UBA52, Ubiquitin-ribosomal protein eL40 fusion protein in Homo sapiens

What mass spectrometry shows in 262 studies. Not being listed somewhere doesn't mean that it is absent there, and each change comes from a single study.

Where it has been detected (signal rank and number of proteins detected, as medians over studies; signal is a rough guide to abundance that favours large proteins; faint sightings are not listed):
vertebra bone marrow; #17 of 5400 (1 study)
pelvis bone marrow; #18 of 5500 (1 study)
TIG-3 cells; #21 of 6700 (1 study)
skull bone marrow; #18 of 4300 (1 study)
LNCaP AI cells; #23 of 6700 (1 study)
vertebra; #23 of 5700 (1 study)
gingival fibroblasts (Homo sapiens with Human alphaherpesvirus 1); #23 of 5200 (1 study)
pelvis; #35 of 5400 (1 study)
aortic endothelial cells; #31 of 3700 (1 study)
dermal microvascular endothelial cells; #42 of 6500 (1 study)
skull; #39 of 5100 (1 study)
HFF-1 cells (Homo sapiens with Human betaherpesvirus 5); #65 of 5100 (1 study)
brainstem; #61 of 4000 (1 study)
pancreatic cancer cells; #63 of 4000 (1 study)
urinary bladder; #68 of 4600 (1 study)
head and neck squamous cell carcinoma tumor; #100 of 9200 (1 study)
blood neutrophils; #70 of 4100 (3 studies, 61 to 260)
HEK293T cells (Homo sapiens with Human immunodeficiency virus 1); #31 of 800 (1 study)
olfactory bulb; #69 of 3300 (1 study)
WI-38 cells; #64 of 2500 (1 study)
municipal wastewater influent (microbial community with Homo sapiens); #130 of 9000 (1 study)
stratum corneum; #15 of 120 (1 study)
HEK293T cells (Homo sapiens with Human immunodeficiency virus 2); #42 of 820 (1 study)
podocytes; #76 of 2400 (1 study)
olfactory mucosa; #95 of 3300 (1 study)
neuroblastoma cells; #59 of 800 (1 study)
buccal epithelial cells; #45 of 440 (1 study)
hair shaft; #25 of 120 (1 study)
hTERT RPE-1 cells; #200 of 7100 (3 studies, 75 to 4200)
ABC-1 cells; #140 of 3300 (1 study)
skin epidermis; #41 of 240 (1 study)
nasal mucosa; #180 of 4000 (1 study)
RERF-LC-KJ cells; #160 of 3300 (1 study)
left ventricle myocardium; #95 of 800 (1 study)
vertebral bone; #67 of 360 (1 study)
synovial fibroblasts; #170 of 2200 (1 study)
cartilage; #100 of 620 (1 study)
C-33 A cells; #160 of 1400 (1 study)
fingerprint skin; #34 of 57 (1 study)
chorionic villi; #130 of 770 (1 study)
SiHa cells; #180 of 1400 (1 study)
seminal plasma; #60 of 140 (1 study)
feces (microbial community with Homo sapiens); #73 of 180 (3 studies, 57 to 520)
mammary gland; #170 of 950 (1 study)
white matter; #200 of 1300 (2 studies, 84 to 330)
jejunum; #83 of 160 (1 study)
stool microbiome (microbial community with Homo sapiens); #170 of 720 (1 study)
wound fluid; #180 of 750 (1 study)
uterine fluid; #330 of 2400 (1 study)
articular cartilage superficial zone; #78 of 120 (1 study)
articular cartilage middle zone; #74 of 110 (1 study)
liver spheroids; #280 of 1500 (1 study)
cerebellar cortex; #280 of 1500 (1 study)
articular cartilage; #190 of 630 (1 study)
DAOY cells; #660 of 7000 (1 study)
cerebrospinal fluid (Homo sapiens with Streptococcus pneumoniae); #100 of 160 (1 study)
myotubes; #580 of 4800 (1 study)
ocular surface; #340 of 1600 (1 study)
MD55A3 cells; #800 of 7700 (1 study)
AMO-1 cells; #470 of 2600 (1 study)
cerebellum; #540 of 3500 (2 studies, 81 to 1000)
HaCaT cells; #460 of 2500 (3 studies, 310 to 1700)
coronary artery; #280 of 880 (1 study)
exhaled breath condensate (Homo sapiens with Mycobacterium tuberculosis); #160 of 240 (1 study)
exocrine pancreas parenchyma; #820 of 5900 (1 study)
cerebral thrombus; #260 of 530 (1 study)
A431 cells; #910 of 6200 (2 studies, 440 to 1400)
HCC827 cells; #360 of 960 (1 study)
H9 embryonic stem cells; #790 of 4600 (1 study)
aortic smooth muscle cells; #880 of 5300 (1 study)
HK-2 cells; #860 of 4600 (2 studies, 25 to 1700)
gut microbiome (microbial community with Homo sapiens); #360 of 790 (1 study)
THP-1 cells (Homo sapiens with Mycobacterium marinum); #720 of 3100 (1 study)
ascending colon; #650 of 2300 (1 study)
1BR3-hTERT cells; #1200 of 7400 (1 study)
BE(2)-C cells; #1100 of 5400 (2 studies, 12 to 2100)
colorectal cancer organoid cells; #1100 of 4700 (2 studies, 230 to 1900)
Flp-In T-REx 293 cells; #1500 of 8300 (1 study)
WM-266-4 cells; #850 of 2500 (1 study)
blood plasma; #530 of 840 (1 study)
mesenchymal stem cells; #1500 of 6300 (1 study)
nasal epithelium ALI culture; #1300 of 4300 (1 study)
N/TERT keratinocytes; #1400 of 4700 (1 study)
HAP1 cells; #1500 of 6000 (4 studies, 630 to 4100)
pericytes (Homo sapiens with Human immunodeficiency virus 1 with Severe acute respiratory syndrome coronavirus 2); #1600 of 6500 (1 study)
Merkel cell carcinoma xenograft tumor (Homo sapiens with Mus musculus); #2100 of 11000 (1 study)
RD cells; #1500 of 5100 (1 study)
HepaRG cells; #970 of 2200 (1 study)
T2 cells; #1400 of 4700 (1 study)
nasal epithelium ALI culture (Homo sapiens with Severe acute respiratory syndrome coronavirus 2); #1400 of 4300 (1 study)
HaCaT cells (Homo sapiens with Human alphaherpesvirus 1); #1600 of 5800 (1 study)
pericytes (Homo sapiens with Severe acute respiratory syndrome coronavirus 2); #1800 of 6500 (1 study)
MIA PaCa-2 cells; #1500 of 4500 (4 studies, 37 to 4500)
SH-SY5Y cells; #2000 of 7500 (5 studies, 9 to 6200)
pericytes; #2000 of 6500 (1 study)
RH36 cells; #1600 of 4300 (1 study)
pancreatic stroma; #1900 of 5300 (1 study)
NBL-S cells; #1600 of 3900 (1 study)
HSMM-C3 cells; #1800 of 4100 (1 study)
U251 cells; #2100 of 5400 (1 study)
astrocytes (Homo sapiens with Human immunodeficiency virus 1 with Severe acute respiratory syndrome coronavirus 2); #2300 of 5600 (1 study)
SNU-C5 cells (Homo sapiens with Escherichia coli); #2900 of 9100 (1 study)
293T cells (Homo sapiens with Severe acute respiratory syndrome coronavirus 2); #2700 of 7600 (1 study)
293T cells; #2700 of 7600 (1 study)
astrocytes (Homo sapiens with Severe acute respiratory syndrome coronavirus 2); #2300 of 5600 (1 study)
A549 cells (Homo sapiens with Human adenovirus C serotype 5); #2300 of 5600 (1 study)
A549 cells (Homo sapiens with Influenza A virus); #2900 of 8600 (1 study)
melanoma; #2800 of 7300 (1 study)
Huh7 cells (Homo sapiens with Severe acute respiratory syndrome coronavirus 2); #2800 of 7600 (1 study)
Caco-2 cells (Homo sapiens with Severe acute respiratory syndrome coronavirus 2); #2800 of 7400 (1 study)
Caco-2 cells; #2400 of 5100 (2 studies, 1900 to 2800)
astrocytes; #2500 of 5600 (1 study)
NCI-H23 cells; #2600 of 6100 (2 studies, 1700 to 3600)
lung tumor; #2900 of 6800 (2 studies, 1200 to 4500)
OKF6/TERT1 cells; #2200 of 4100 (1 study)
MCF-7 cells; #2700 of 5900 (5 studies, 250 to 3800)
bone marrow plasma cells; #2300 of 4400 (2 studies, 1100 to 3500)
SK-MEL-28 cells; #2900 of 7000 (2 studies, 1100 to 4800)
NLF cells; #2100 of 3600 (1 study)
metastatic pancreatic ductal adenocarcinoma tumor; #3000 of 7000 (1 study)
U937 cells; #3000 of 6800 (2 studies, 2700 to 3200)
MDA-MB-468 cells; #3000 of 6700 (3 studies, 3000 to 5400)
frontal cortex; #2100 of 3300 (1 study)
luminal progenitor cells; #2800 of 5800 (1 study)
SW1463 cells; #3400 of 8600 (1 study)
MDA-MB-231 cells; #2800 of 5800 (6 studies, 1400 to 3500)
ovarian clear cell carcinoma cells; #2900 of 6100 (1 study)
Calu-3 cells; #3200 of 7400 (1 study)
kidney tubular epithelial cells; #3600 of 9200 (1 study)
3D bone model; #2200 of 3300 (1 study)
SUM159PT cells; #3200 of 6400 (2 studies, 2700 to 3600)
prostate cancer cells; #3600 of 8400 (2 studies, 2000 to 5200)
heart left ventricle; #2900 of 5300 (2 studies, 190 to 5600)
monocytes; #2500 of 3900 (1 study)
Calu-3 cells (Homo sapiens with Severe acute respiratory syndrome coronavirus 2); #3400 of 7400 (1 study)
low-grade serous ovarian carcinoma cell lines; #3000 of 5500 (1 study)
MOLT-4 cells; #2900 of 5000 (1 study)
HCT116 cells; #3600 of 7800 (3 studies, 3400 to 3800)
KMS-34 cells; #2800 of 4700 (1 study)
SK-BR-3 cells; #3100 of 5600 (1 study)
glioblastoma cells; #3500 of 7200 (1 study)
RPMI 8226 cells; #3000 of 4900 (1 study)
HT-1080 cells; #3500 of 6900 (2 studies, 3400 to 3700)
peripheral blood leukemia cells; #3200 of 5500 (1 study)
QBI-293 cells; #3600 of 7000 (1 study)
MDA-MB-231-LM2 cells; #3300 of 5600 (1 study)
SNU-C5 cells; #3900 of 8000 (1 study)
AML blasts; #3100 of 5000 (1 study)
embryoid bodies; #3900 of 7200 (1 study)
entorhinal cortex; #3200 of 4800 (1 study)
Huh7 cells; #4400 of 9200 (2 studies, 2800 to 6000)
T47D cells; #3400 of 5600 (1 study)
Ishikawa cells; #3800 of 6800 (1 study)
MRC-5 cells (Homo sapiens with Simian adenovirus Y25 with Severe acute respiratory syndrome coronavirus 2); #3600 of 5900 (1 study)
breast; #3600 of 5900 (1 study)
iPSC-derived neuronal cells; #4200 of 7600 (1 study)
LM2 cells; #4100 of 7400 (1 study)
liver; #3400 of 4900 (3 studies, 3300 to 4800)
U1 cells (Homo sapiens with Human immunodeficiency virus 1); #3900 of 6400 (1 study)
MRC-5 cells; #3800 of 5900 (1 study)
hippocampus; #3600 of 5300 (1 study)
PSN1 cells; #4700 of 8900 (1 study)
BT-474 cells; #3800 of 5800 (2 studies)
cerebral cortex; #3800 of 5600 (1 study)
SW620 cells; #4300 of 7200 (1 study)
foreskin fibroblasts; #4300 of 7200 (1 study)
HFFF2 cells (Homo sapiens with Human betaherpesvirus 5); #4300 of 6800 (1 study)
iPSC-derived microglia; #4200 of 6500 (1 study)
fibroblasts (Homo sapiens with Murine respirovirus); #4400 of 7300 (1 study)
HFFF2 cells; #4300 of 6700 (1 study)
fibroblasts; #4500 of 7300 (1 study)
intestinal organoid monolayers (Homo sapiens with microbial community); #4200 of 6300 (1 study)
umbilical vein endothelial cells; #4400 of 6500 (1 study)
MCF7 and T47D cells; #4700 of 7400 (1 study)
HFFF-TERT fibroblasts; #4600 of 7000 (1 study)
MelJuSo cells; #4500 of 6700 (1 study)
N/TERT-1 keratinocytes; #4600 of 6900 (1 study)
peripheral blood mononuclear cells; #4600 of 6600 (1 study)
OCI-Ly1 cells; #5000 of 7900 (1 study)
pancreatic neuroendocrine neoplasm; #4800 of 7000 (1 study)
JJN-3 cells; #5300 of 8400 (1 study)
GSC456 glioblastoma stem cells; #4900 of 7000 (1 study)
HepG2 cells; #5300 of 7900 (2 studies)
1321N1 cells; #6500 of 11000 (1 study)
iPSC-derived cardiomyocytes; #7200 of 11000 (1 study)

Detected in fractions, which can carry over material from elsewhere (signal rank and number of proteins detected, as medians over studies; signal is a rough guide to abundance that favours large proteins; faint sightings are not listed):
stomach, ultrafiltrate fraction (<10 kDa); #4 of 410 (1 study)
lung, soluble fraction; #12 of 2300 (1 study)
U-87 MG cells, extracellular vesicles; #4 of 210 (1 study)
Man-13 embryonic stem cells, culture medium; #17 of 2300 (1 study)
U2OS cells, chromatin; #23 of 3100 (1 study)
glioma cells, extracellular vesicles; #27 of 980 (1 study)
MRC-5 cells, extracellular vesicles; #34 of 830 (1 study)
NCCIT cells, membranes; #73 of 3400 (1 study)
BLaER1 cells, chromatin; #89 of 4800 (1 study)
MDA-MB-231 cells, extracellular vesicles; #49 of 1200 (3 studies, 20 to 86)
lung, extracellular vesicles; #68 of 1800 (1 study)
Expi293F cells, extracellular vesicles; #92 of 2900 (1 study)
breast, extracellular matrix; #50 of 540 (1 study)
A549 cells, cytosol; #38 of 210 (1 study)
A549 cells, cytosol (Homo sapiens with Influenza A virus); #41 of 240 (1 study)
adipocytes, mitochondria; #120 of 2000 (1 study)
THP-1 cells, culture medium; #120 of 2000 (1 study)
brain microvessels, microvessels; #120 of 1600 (1 study)
DiFi cells, extracellular nanoparticles; #110 of 1300 (1 study)
liver, RIPA-insoluble fraction; #120 of 1600 (1 study)
H69AR cells, membranes; #100 of 830 (1 study)
saliva, extracellular vesicles; #120 of 1100 (1 study)
MT-2 cells, extracellular vesicles (Homo sapiens with human T-lymphotropic virus 1); #85 of 570 (1 study)
fibroblasts, culture medium; #73 of 400 (1 study)
endometrial stromal cells, culture medium; #95 of 620 (1 study)
frontal cortex, sarkosyl-insoluble fraction; #110 of 720 (1 study)
MRC-5 cells, membranes; #120 of 870 (1 study)
neutrophils, neutrophil extracellular traps; #100 of 640 (1 study)
carotid atherosclerotic plaque, extracellular vesicles; #130 of 900 (1 study)
dermis, salt-extractable matrix; #110 of 640 (1 study)
vascular smooth muscle cells, extracellular matrix; #95 of 480 (1 study)
Expi293F cells, ribosomes; #110 of 410 (1 study)
bronchial epithelial cells, apical secretome; #120 of 500 (1 study)
aortic valve, extracellular vesicles; #180 of 900 (1 study)
subventricular zone, extracellular matrix; #170 of 700 (1 study)
cerebrospinal fluid, depleted of abundant proteins; #180 of 750 (1 study)
NGP cells, plasma membrane; #570 of 5500 (1 study)
hemodialysis filter membrane eluate, eluate; #260 of 1000 (1 study)
Kelly cells, plasma membrane; #460 of 3400 (1 study)
HEK293T cells, lysosomes; #430 of 2600 (1 study)
leukocyte- and platelet-rich fibrin, culture medium; #270 of 900 (1 study)
NLF cells, plasma membrane; #740 of 4300 (1 study)
NBL-S cells, plasma membrane; #860 of 4800 (1 study)
SH-SY5Y cells, plasma membrane; #970 of 4600 (1 study)
HCT116 cells, cytoplasm; #860 of 3200 (1 study)
HCT116 cells, membranes; #930 of 3800 (1 study)

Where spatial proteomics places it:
high-density nucleosol, including ribosome; HCC827 cells, NCI-H322 cells
ribosome; U2OS cells
nucleus; HEK293 cells

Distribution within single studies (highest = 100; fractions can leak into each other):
haematopoietic and lymphoid cancer cell lines 100, upper aerodigestive tract cancer cell lines 68, stomach cancer cell lines 57, autonomic ganglia cancer cell lines 53, down to central nervous system cancer cell lines 35
ZR-75 cells extracellular vesicles 100, MDA-MB-231 cells extracellular vesicles 94, MCF7 cells extracellular vesicles 46, MDA-MB-453 cells extracellular vesicles 21

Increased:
primary B cells isolated from human peripheral blood and cultured; EBV infection (2 days) vs uninfected: 1.5-fold (n=3)
primary B cells isolated from human peripheral blood and cultured; EBV infection (4 days) vs uninfected: 1.7-fold (n=3)
primary B cells isolated from human peripheral blood and cultured; EBV infection (7 days) vs uninfected: 1.7-fold (n=3)
primary B cells isolated from human peripheral blood and cultured; EBV infection (14 days) vs uninfected: 1.6-fold (n=3)
primary B cells isolated from human peripheral blood and cultured; EBV infection (28 days) vs uninfected: 1.6-fold (n=3)
blood plasma fractions of elderly patients after depletion of abundant proteins; activated platelet-rich plasma vs platelet-poor plasma: 22-fold (n=32)
human EW-1 Ewing sarcoma cells with doxycycline-inducible EWSR1-FLI1 shRNA; doxycycline-induced EWSR1-FLI1 knockdown vs untreated: 1.7-fold (n=3)
human HT-1080 fibrosarcoma cells; elesclomol with CuCl2 vs vehicle (DMSO): 2.4-fold (n=3)
human Huh7 hepatoma cells; MERS-CoV infection (24 h) vs mock: 1.6-fold (n=3)
human Huh7 hepatoma cells; 10 mM FAC vs untreated: 3.3-fold (n=4)
human induced pluripotent stem cells differentiated into keratinocytes in culture; passage 0 vs day 17 of differentiation: 1.7-fold (n=5)
NP-40-soluble proteins of human K562 cells; heat shock (0 h recovery) vs mock shock: 1.4-fold (n=3)
immortalized human KM155C25 skeletal muscle satellite cells; differentiation day 4 (96 h) vs proliferating myoblasts (day -1): 1.3-fold (n=3)
RIPA-insoluble protein fraction of human liver tissue; severe alcohol-related hepatitis vs healthy liver: 11-fold (n=11)
RIPA-insoluble protein fraction of human liver tissue; severe alcohol-related hepatitis vs alcohol-related cirrhosis: 12-fold (n=11)
WHO grade I meningioma tumour tissue from patients; formalin-fixed paraffin-embedded vs fresh frozen preservation: 1.9-fold (n=8)
human MM.1S multiple myeloma cells; palbociclib (24 h) vs DMSO: 1.5-fold (n=2)
human OPM2 multiple myeloma cells; 3 nM carfilzomib (16 h) vs DMSO: 2.1-fold (n=3)
human induced pluripotent stem cell-derived retinal pigment epithelium monolayers; 48 h after enzymatic dissociation vs undissociated monolayer: 1.4-fold (n=3)
human SU-DHL-6 diffuse large B cell lymphoma cells; DOT1L inhibitor plus EZH2 inhibitor vs DMSO: 1.5-fold (n=4)
human thymus tissue; type B3 thymoma vs type A thymoma: quantified only in thymoma B3 (n=5)

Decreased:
microdissected parenchymal regions of pancreas from pancreatic ductal adenocarcinoma patients; neoplastic parenchyma vs histologically healthy acinar parenchyma: 2.9-fold (n=9)
human HAP1 cells; USP18 knockout vs wild type, both treated with IFN: 1.9-fold (n=3)
human HAP1 cells; IFNα2a vs untreated, in USP18 knockout: 2.2-fold (n=3)
proliferative early-passage human IMR90 lung fibroblasts; serum starvation (0.01% FBS, 1 day) vs complete medium: 3.6-fold (n=3)
human induced pluripotent stem cells differentiated into keratinocytes in culture; day 17 of differentiation vs day 0: 2.1-fold (n=5)
human LUHMES cells differentiated towards neurons in culture; day 15 of differentiation vs day 0, wild type: 3-fold (n=3)
human MCF7 breast cancer cells; long-term estrogen-deprived (LTED) cells in their own estrogen-free medium vs parental cells in normal medium: 1.8-fold (n=3)
human MDA-MB-231 breast cancer cells; PLXNB2 siRNA knockdown vs control siRNA, both as clusters: 1.8-fold (n=3)
human MDA-MB-231 breast cancer cells; palbociclib (7 days) vs DMSO, in serum-containing medium: 1.7-fold (n=2)
human MDA-MB-231 breast cancer cells; palbociclib (7 days) vs DMSO, serum-free medium for the last 24 h: 1.3-fold (n=3)
human NB1 neuroblastoma cells; ALKAL2 with lorlatinib vs ALKAL2 alone, 24 h: 1.4-fold (n=2)
neutrophil extracellular traps released by human blood neutrophils; PAR2 agonist AC 264613 (100 µM, 3 h) vs untreated: 4.3-fold (n=3)
human POE Ewing sarcoma cells with doxycycline-inducible EWSR1-FLI1 shRNA; doxycycline-induced EWSR1-FLI1 knockdown vs untreated: 1.5-fold (n=3)
whole saliva of adults aged 55-64 years; periodontitis vs periodontally healthy: 2-fold (n=15)
human U1 promonocytic cells latently infected with HIV-1; DON vs untreated: 1.4-fold (n=3)
human U251 glioblastoma cells under continuous temozolomide treatment; temozolomide for 6 days vs untreated: 3.1-fold (n=5)
human U937 promonocytic cells; DON plus prostratin vs untreated: 1.4-fold (n=3)
human UM-Chor1 chordoma cells expressing Cas9; TBXT-inhibiting DARPin D4 vs control DARPin E3_5, both with non-targeting sgRNA: 4.4-fold (n=3)
human UM-Chor1 chordoma cells expressing Cas9; TBXT-inhibiting DARPin D4 vs control DARPin E3_5, both with IGFBP3 knockout: 4.7-fold (n=3)

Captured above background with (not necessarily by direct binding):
anti-FLAG pull-downs from human cells expressing FLAG-tagged constructs; RP11-433J24.5 microprotein pull-down vs FLAG control: 12-fold (n=3)
neutravidin pull-downs of clicked probe-labeled proteins from human epithelial cancer cells; x-alk-IAA probe with UV vs DMSO vehicle: 2.9-fold (n=4)
BioID streptavidin pull-downs of BirA*-GR from human Flp-In T-REx 293 cells vs streptavidin pull-downs of BirA* control from human Flp-In T-REx 293 cells; BirA*-GR pull-down vs BirA* alone, both vehicle-treated: 5.3-fold (n=2)
anti-V5 pull-downs from native lysates of human HEK293 cells transfected with EGFP or FIH-V5; FIH-V5 pull-down vs EGFP control, native lysis: 5.7-fold (n=4)
StrepTactin pull-downs from human HEK293 Flp-In T-REx cells; G73,74A FUBI-eS30-StHA pull-down vs HASt-GFP pull-down: quantified only in G73,74A mutant (n=3)
StrepTactin pull-downs from human HEK293 Flp-In T-REx cells; G74V FUBI-eS30-StHA pull-down vs HASt-GFP pull-down: quantified only in G74V mutant (n=3)
anti-FLAG pull-downs from human HEK293T cells; PPP1CA-FLAG pull-down (non-targeting siRNA) vs empty FLAG vector: 3.3-fold (n=3)
anti-FLAG pull-downs from human HEK293T cells; PPP1CA-FLAG pull-down (URI1 siRNA) vs empty FLAG vector: 3.7-fold (n=3)
anti-GFP pull-downs from human HEK293T cells; GFP-ZNF574 pull-down vs GFP alone: 5.6-fold (n=3)
Strep-Tactin pull-downs from human HEK293T cells; AKAP2 pull-down vs empty vector pull-down: 2.1-fold (n=3)
WEL028 probe streptavidin pull-downs from human HL-60 cells differentiated towards macrophages with PMA (16 nM, 48 h); WEL028 (1 µM, 48 h) probe pull-down vs DMSO vehicle, FES S700C knock-in: 2.1-fold (n=3)
human L3.6sl pancreatic cancer cells; 3D spheroids (tumor-initiating cell enriched) vs 2D culture: 1.4-fold (n=2)
human Group 3 medulloblastoma cells; NDP52 IP vs control IP, both irradiated: 2.4-fold (n=3)
streptavidin pull-downs of newly synthesized extracellular matrix proteins from human NCI-H358 lung carcinoma cell tumoroids; Ac4GalNAz-labelled pull-down vs vehicle (DMSO) pull-down: 11-fold (n=4)
anti-Myc pull-downs from human U87MG glioblastoma cells transfected with Myc-tagged PKC alpha constructs; Myc-PKC alpha wild-type pull-down vs empty vector pull-down: 2.7-fold (n=3)
anti-Myc pull-downs from human U87MG glioblastoma cells transfected with Myc-tagged PKC alpha constructs; Myc-PKC alpha D463H pull-down vs empty vector pull-down: 4-fold (n=3)

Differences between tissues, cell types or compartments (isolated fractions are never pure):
Homo sapiens CD4+ T cells; membrane/organelle fraction vs cytosol, resting cells: 3-fold lower (n=3)
Homo sapiens; cultured fibroblasts vs cultured keratinocytes: 3.2-fold lower (n=5)
Homo sapiens; fibroblasts vs iPSCs: 1.3-fold lower (n=3)
Homo sapiens extracellular vesicles; MDA-MB-231 exosomes vs MCF7 exosomes: 2-fold higher (n=4)
Homo sapiens extracellular vesicles; MDA-MB-453 exosomes vs MCF7 exosomes: 2.2-fold lower (n=4)
human neural stem cells; nucleus vs cytosol: 1.6-fold lower (n=4)

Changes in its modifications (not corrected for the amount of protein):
S57 phosphorylation (P62987): human MDA-MB-231 breast cancer cells; PPP1R9B knockout vs parental cells: 3.3-fold lower (n=3)